== Tle1 (TLE family member 1, transcriptional corepressor), Rattus norvegicus ==

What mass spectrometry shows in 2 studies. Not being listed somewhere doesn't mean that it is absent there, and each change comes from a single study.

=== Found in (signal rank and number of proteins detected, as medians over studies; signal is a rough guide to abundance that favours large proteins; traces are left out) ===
- INS-1E cells	#3100 of 10000 (1 study)
- heart primordium	#4800 of 7200 (1 study)

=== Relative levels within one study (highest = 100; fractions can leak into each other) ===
- fractions of INS-1E cells: cytoplasm 100, whole 81, nucleus 32, membranes 31

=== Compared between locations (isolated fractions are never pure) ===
- membrane fraction vs total lysate [Rattus norvegicus INS-1E cells]: 3.2-fold lower (n=3)
- nucleus vs total lysate [Rattus norvegicus INS-1E cells]: 2.4-fold lower (n=3)